Proteins co-purifying with FLAG-HA-IRF2BP2 versus FLAG-HA-GFP in human THP-1 AML cells

THP-1 is a human acute monocytic leukemia cell line. Here, whole-cell extracts from THP-1 cells stably expressing FLAG-HA-tagged IRF2BP2, or FLAG-HA-tagged GFP as a negative control, were immunoprecipitated with anti-FLAG beads, and the bound proteins were identified by label-free mass spectrometry. IRF2BP2 is a chromatin-associated transcriptional corepressor that has been implicated in AML. Proteins enriched over the GFP pull-down are candidate interaction partners of IRF2BP2.

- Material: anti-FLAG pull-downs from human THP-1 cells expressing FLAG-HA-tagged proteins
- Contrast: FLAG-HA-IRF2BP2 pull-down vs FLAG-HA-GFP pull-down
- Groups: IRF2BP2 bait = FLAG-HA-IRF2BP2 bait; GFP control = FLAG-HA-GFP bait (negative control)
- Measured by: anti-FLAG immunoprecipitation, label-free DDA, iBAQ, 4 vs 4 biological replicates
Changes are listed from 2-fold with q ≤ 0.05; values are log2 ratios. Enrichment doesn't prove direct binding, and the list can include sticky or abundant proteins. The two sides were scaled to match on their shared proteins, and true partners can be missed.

Of 948 proteins tested, 4 were enriched.

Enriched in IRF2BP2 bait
IRF2BP1 (Interferon regulatory factor 2-binding protein 1): +10.7; IRF2BP2 (Interferon regulatory factor 2-binding protein 2): +10.6.

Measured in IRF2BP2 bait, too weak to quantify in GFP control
ATF7 (Cyclic AMP-dependent transcription factor ATF-7): 4/4 replicates; JDP2 (Jun dimerization protein 2): 4/4 replicates.

Besides the bait itself, enriched proteins include its paralogue IRF2BP1 and the two bZIP transcription factors ATF7 and JDP2, which form a heterodimer. IRF2BP family members are known to associate through their shared N-terminal zinc-finger domain, so IRF2BP1 may co-purify as part of a mixed complex. The tagged bait was stably expressed, so interactions reflect an overexpressed protein.